# MCEE – Methylmalonyl-CoA epimerase, mitochondrial in Bos taurus

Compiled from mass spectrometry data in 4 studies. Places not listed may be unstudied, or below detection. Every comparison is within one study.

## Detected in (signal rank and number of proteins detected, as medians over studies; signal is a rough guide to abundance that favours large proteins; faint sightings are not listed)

  liver [#400 of 720 (1 study)]
  kidney [#1900 of 5200 (1 study)]
  rumen epithelium [#1800 of 3000 (1 study)]
  testis [#2600 of 4400 (1 study)]